NAPA, Macaca fascicularis brain cDNA clone: QbsB-10961, similar to human N-ethylmaleimide-sensitive factor attachment protein,alpha (NAPA), mRNA, RefSeq: NM_003827.1, Macaca fascicularis

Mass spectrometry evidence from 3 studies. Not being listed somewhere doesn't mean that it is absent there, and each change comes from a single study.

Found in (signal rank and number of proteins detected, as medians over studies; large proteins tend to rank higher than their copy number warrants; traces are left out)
spinal cord  #310 of 5200 (1 study)
cerebral cortex  #470 of 5300 (1 study)
liver  #900 of 4300 (1 study)

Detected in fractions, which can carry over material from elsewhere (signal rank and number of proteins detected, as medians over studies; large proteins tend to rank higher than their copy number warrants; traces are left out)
cerebral cortex, synaptosomes  #410 of 7900 (1 study)